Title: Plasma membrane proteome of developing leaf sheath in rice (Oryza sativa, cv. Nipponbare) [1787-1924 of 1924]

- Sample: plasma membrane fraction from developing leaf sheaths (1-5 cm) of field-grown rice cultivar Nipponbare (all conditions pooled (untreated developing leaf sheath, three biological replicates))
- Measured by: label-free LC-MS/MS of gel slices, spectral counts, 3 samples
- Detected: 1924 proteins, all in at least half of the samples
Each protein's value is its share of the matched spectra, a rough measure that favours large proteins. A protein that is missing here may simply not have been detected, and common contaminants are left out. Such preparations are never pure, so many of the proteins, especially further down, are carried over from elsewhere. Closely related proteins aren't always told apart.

OSJNBa0017P10.11 protein (OSJNBa0017P10.11) [Q7F9M4]: 50 ppm; TF-B3 domain-containing protein (A0A0E0GIW4): 50 ppm; Os07g0683600 protein (Os07g0683600) [A0A0N7KP29]: 50 ppm; Putative transaldolase (P0482D04.14) [Q8S1Y0]: 50 ppm; NADH:ubiquinone reductase (H(+)-translocating) (OsI_13269) [B8AQR2]: 50 ppm; Transmembrane 9 superfamily member (Os09g0557800) [Q0IZP5]: 50 ppm; PKS_ER domain-containing protein (OsI_30128) [B8B9C4]: 50 ppm; Proteasome subunit alpha type-7-B (PAD1) [Q0J006]: 50 ppm; PCI domain-containing protein (OsI_15914) [B8ATS6]: 50 ppm; Superoxide dismutase (rmsod2) [Q43803]: 50 ppm; (S)-ureidoglycine aminohydrolase (OsI_26077) [B8B6C9]: 50 ppm.
Uncharacterized protein (A0A0E0GHU9): 50 ppm; ANK_REP_REGION domain-containing protein (OsI_29016) [B8BA92]: 50 ppm; Vacuolar protein sorting-associated protein 28 homolog (A0A0E0FU02): 50 ppm; Defective in cullin neddylation protein (OsJ_27462) [B9G146]: 50 ppm; Germin-like protein (A0A0E0ICZ8): 50 ppm; PCI domain-containing protein (OsJ_24300) [B9FXA9]: 50 ppm; Uncharacterized protein (OsJ_18355) [B9FPB3]: 50 ppm; Uncharacterized protein (OsI_13105) [A2XKW5]: 50 ppm; Os07g0502900 protein (Os07g0502900) [A0A0P0X6R2]: 50 ppm; Arp2/3 complex 34 kDa subunit (OsI_03108) [B8A6U6]: 50 ppm; Peptidylprolyl isomerase (OsI_09019) [A2X9U8]: 50 ppm.
C2 domain-containing protein (A0A0E0HEW0): 50 ppm; Fatty acid hydroxylase domain-containing protein (OsI_13744) [A2XMJ0]: 50 ppm; Os08g0107100 protein (Os08g0107100) [Q6ZD72]: 50 ppm; Os07g0138100 protein (P0495H05.40-2) [Q6ZE09]: 50 ppm; Putative cyclic nucleotide and calmodulin-regulated ion channel (OSJNBb0005A05.17) [Q69KL7]: 50 ppm; MAP kinase-activating protein C22orf5, putative, expressed (LOC_Os03g61210) [Q10B77]: 50 ppm; Tubulin gamma chain (OsI_18532) [B8AYG1]: 50 ppm; OSIGBa0099L20.4 protein (OSIGBa0099L20.4) [Q01K32]: 50 ppm; Remorin_C domain-containing protein (A0A0E0GVD3): 50 ppm; Phospholipid-transporting ATPase (Os10g0412000) [Q0IXR5]: 50 ppm; Os07g0577300 protein (Os07g0577300) [Q0D572]: 50 ppm.
Expressed protein (OSJNBa0022C08.20) [Q6AVI7]: 50 ppm; Peptidylprolyl isomerase (ppiase) [Q84LW7]: 50 ppm; Fasciclin-like arabinogalactan-protein 2-like (Os09g0476800) [Q651Y5]: 50 ppm; leucine--tRNA ligase (OsI_31164) [A2Z0N8]: 49 ppm, found in 2 of 3; Expressed protein (LOC_Os03g07380) [Q10R68]: 49 ppm, found in 2 of 3; signal-recognition-particle GTPase (A0A0E0IYF9): 49 ppm, found in 2 of 3; Defective in cullin neddylation protein (D3U2G0): 49 ppm, found in 2 of 3; 18.0 kDa class II heat shock protein (HSP18.0) [Q5VRY1]: 49 ppm, found in 2 of 3; Os01g0818600 protein (Os01g0818600) [A0A0P0V9R0]: 49 ppm, found in 2 of 3; Os02g0203700 protein (Os02g0203700) [Q6Z6E6]: 49 ppm, found in 2 of 3; Ozone-responsive stress related protein (A0A0E0HK13): 49 ppm, found in 2 of 3.
Uncharacterized protein (OsJ_10316) [A3AGJ2]: 49 ppm, found in 2 of 3; WD_REPEATS_REGION domain-containing protein (OsI_05762) [A2X0M6]: 49 ppm, found in 2 of 3; Protein kinase domain-containing protein (OsJ_19728) [B9FLV4]: 49 ppm, found in 2 of 3; Caffeoyl-CoA O-methyltransferase (COA1) [Q9XJ19]: 49 ppm, found in 2 of 3; Aldedh domain-containing protein (A0A0E0IKC8): 49 ppm, found in 2 of 3; Putative E3 ubiquitin-protein ligase LIN ARM repeats domain-containing protein (P0686B10.3) [Q688I1]: 49 ppm, found in 2 of 3; TOG domain-containing protein (OsI_13167) [B8AQ13]: 49 ppm, found in 2 of 3; Protein kinase domain-containing protein (A0A0E0HJA2): 49 ppm, found in 2 of 3; S-(hydroxymethyl)glutathione dehydrogenase (A0A0E0GES8): 49 ppm, found in 2 of 3; S-acyltransferase (OsJ_24981) [A3BLT6]: 49 ppm, found in 2 of 3; Ribosomal protein L33 (rpL33) [D0PQY0]: 49 ppm, found in 2 of 3.
U2 small nuclear ribonucleoprotein B'' (Os03g0298800) [Q10MR0]: 49 ppm, found in 2 of 3; Os08g0150800 protein (P0443G08.126) [Q84PX0]: 49 ppm, found in 2 of 3; Glutaredoxin domain-containing protein (OsJ_22233) [A3BE95]: 49 ppm, found in 2 of 3; isoleucine--tRNA ligase (OsI_23887) [B8B0Q4]: 49 ppm, found in 2 of 3; Dihydrolipoyl dehydrogenase (A0A0E0H9Y5): 38 ppm, found in 2 of 3; Putative Ste-20 related kinase, 3'-partial (OSJNBa0056G08.1) [Q8W2Y7]: 38 ppm, found in 2 of 3; Os01g0559500 protein (Os01g0559500) [Q0JLX1]: 38 ppm, found in 2 of 3; AAA+ ATPase domain-containing protein (OrniCt032) [A0A0E0G6B0]: 38 ppm, found in 2 of 3; Os05g0402300 protein (Os05g0402300) [Q6ATX8]: 38 ppm, found in 2 of 3; HMA domain-containing protein (OsI_20762) [A2Y6V7]: 38 ppm, found in 2 of 3; Os06g0574450 protein (Os06g0574450) [A0A0P0WY77]: 38 ppm, found in 2 of 3.
BRO1 domain-containing protein (A0A0E0I494): 38 ppm, found in 2 of 3; TOG domain-containing protein (A0A0E0IF15): 38 ppm, found in 2 of 3; GDT1 family protein (A0A0E0IC81): 38 ppm, found in 2 of 3; Os11g0120000 protein (Os11g0120000) [C7J9A0]: 38 ppm, found in 2 of 3; cDNA clone:J023145D07, full insert sequence (B7ER70): 38 ppm, found in 2 of 3; Delta-1-pyrroline-5-carboxylate synthase 2 (P5CS2) [Q941T1]: 38 ppm, found in 2 of 3; WEB family protein (OsI_11490) [A2XGI0]: 38 ppm, found in 2 of 3; Uncharacterized protein (OsI_03632) [B8A917]: 38 ppm, found in 2 of 3; Uncharacterized protein (A0A0E0GVF4): 38 ppm, found in 2 of 3; Endoplasmic reticulum transmembrane protein (OsI_06982) [A2X450]: 38 ppm, found in 2 of 3; Guanosine nucleotide diphosphate dissociation inhibitor (OsI_19382) [A2Y2Z1]: 38 ppm, found in 2 of 3.
PPIase cyclophilin-type domain-containing protein (A0A0E0I0P1): 38 ppm, found in 2 of 3; AMP-binding domain-containing protein (OsJ_03535) [B9ET47]: 38 ppm, found in 2 of 3; TOM1-like protein 2 (OsI_08568) [B8AH74]: 38 ppm, found in 2 of 3; Os10g0162400 protein (Os10g0162400) [Q0IYT8]: 38 ppm, found in 2 of 3; MI domain-containing protein (A0A0E0I6Q9): 38 ppm, found in 2 of 3; Nucleoside diphosphate kinase (OsI_38642) [A2ZLE4]: 38 ppm, found in 2 of 3; Cytochrome b-c1 complex subunit 7 (OsI_13986) [A2XN55]: 38 ppm, found in 2 of 3; Abscisic stress ripening protein 2 (A6N0H8): 38 ppm, found in 2 of 3; Os09g0375100 protein (Os09g0375100) [A0A0P0XLD9]: 37 ppm, found in 2 of 3; NADH-cytochrome b5 reductase (A0A0E0FUV5): 37 ppm, found in 2 of 3; glutathione transferase (A0A0E0HEF7): 37 ppm, found in 2 of 3.
Aha1_N domain-containing protein (A0A0E0ID23): 37 ppm, found in 2 of 3; Kinesin motor domain-containing protein (A0A0E0IFF9): 37 ppm, found in 2 of 3; Os02g0194800 protein (Os02g0194800) [Q6H7Q8]: 37 ppm, found in 2 of 3; Os05g0355133 protein (Os05g0355133) [A0A0N7KKL6]: 37 ppm, found in 2 of 3; Expressed protein (LOC_Os03g36960) [Q10I24]: 37 ppm, found in 2 of 3; DUF4057 domain-containing protein (OsI_26923) [A2YNU7]: 37 ppm, found in 2 of 3; Lipase_GDSL domain-containing protein (OsJ_03329) [A2ZXG3]: 37 ppm, found in 2 of 3; CASP-like protein 3A1 (Os01g0725400) [Q5JM57]: 37 ppm, found in 2 of 3; Terpene cyclase/mutase family member (OsI_05794) [B8AHE6]: 37 ppm, found in 2 of 3; Cell number regulator 5 (A0A0E0FJV3): 37 ppm, found in 2 of 3; aldehyde oxygenase (deformylating) (A0A0E0GER7): 37 ppm, found in 2 of 3.
Os02g0634800 protein (Os02g0634800) [Q6H7I5]: 37 ppm, found in 2 of 3; Outer envelope pore protein 24, chloroplastic (OEP24) [Q75IQ4]: 37 ppm, found in 2 of 3; G10 protein (A0A0E0H6H8): 37 ppm, found in 2 of 3; Expressed protein (LOC_Os10g26660) [Q338F8]: 37 ppm, found in 2 of 3; 50S ribosomal protein L23, chloroplastic (rpl23) [J7F224]: 37 ppm, found in 2 of 3; Translocon-associated protein subunit beta (OsI_18092) [B8AWJ6]: 37 ppm, found in 2 of 3; U5 small nuclear ribonucleoprotein 200 kDa helicase (OsJ_12529) [A3AMK8]: 37 ppm, found in 2 of 3; Uncharacterized protein (OsI_06201) [A2X1X5]: 37 ppm, found in 2 of 3; Peptidase A1 domain-containing protein (A0A0E0IN29): 37 ppm, found in 2 of 3; Uncharacterized protein (A0A0E0ILR0): 37 ppm, found in 2 of 3; NB-ARC domain-containing protein (OsJ_36261) [B9GDE1]: 37 ppm, found in 2 of 3.
Protein LURP-one-related 15 (A0A0E0HYD8): 37 ppm, found in 2 of 3; Os05g0498400 protein (Os05g0498400) [Q6L4U9]: 37 ppm, found in 2 of 3; Longin domain-containing protein (A0A0E0HLQ4): 37 ppm, found in 2 of 3; ADP/ATP translocase (OsI_19373) [A2Y2Y3]: 37 ppm, found in 2 of 3; Inositol-1-monophosphatase (A0A0E0GQ62): 37 ppm, found in 2 of 3; K Homology domain-containing protein (OsJ_08922) [B9F4J8]: 37 ppm, found in 2 of 3; non-specific serine/threonine protein kinase (A0A0E0HG86): 37 ppm, found in 2 of 3; DHHC domain-containing protein (OsJ_30349) [B9G536]: 37 ppm, found in 2 of 3; Uncharacterized protein (OsJ_33500) [B9GA48]: 37 ppm, found in 2 of 3; Os05g0479800 protein (Os05g0479800) [Q0DHB0]: 37 ppm, found in 2 of 3; Os01g0133400 protein (Os01g0133400) [Q0JQX6]: 37 ppm, found in 2 of 3.
Protein TPR3 (TPR3) [Q10NY2]: 37 ppm, found in 2 of 3; ORMDL family protein-like (Os02g0673600) [Q6EPG3]: 37 ppm, found in 2 of 3; OSJNBa0043L09.27 protein (Os04g0635800) [Q7XQS0]: 37 ppm, found in 2 of 3; Uncharacterized protein (OsJ_19346) [B9FHB6]: 37 ppm, found in 2 of 3; Multiple inositol polyphosphate phosphatase 1 (OsI_14079) [A2XNE2]: 37 ppm, found in 2 of 3; Uncharacterized protein (A0A0E0I1E3): 37 ppm, found in 2 of 3; Protein kinase domain-containing protein (A0A0E0HLX5): 37 ppm, found in 2 of 3; Os06g0343700 protein (Os06g0343700) [A0A0P0WWP2]: 37 ppm, found in 2 of 3; Peptidylprolyl isomerase (Os09g0501850) [A3C0C6]: 37 ppm, found in 2 of 3; Sm domain-containing protein (A0A0E0IRA4): 37 ppm, found in 2 of 3; Os02g0743500 protein (OJ1734_E02.18-2) [Q6Z2V3]: 37 ppm, found in 2 of 3.
CBS domain-containing protein (OsI_13742) [B8AKM3]: 37 ppm, found in 2 of 3; Methionine aminopeptidase (OsJ_32109) [B9G6J9]: 37 ppm, found in 2 of 3; Aldehyde dehydrogenase (H0115B09.6) [Q01IP6]: 37 ppm, found in 2 of 3; H/ACA ribonucleoprotein complex subunit 4, putative, expressed (LOC_Os03g25450) [Q10KT9]: 37 ppm, found in 2 of 3; Os02g0116800 protein (Os02g0116800) [Q6ZGM2]: 37 ppm, found in 2 of 3; Os10g0495900 protein (Os10g0495900) [Q0IWP8]: 37 ppm, found in 2 of 3.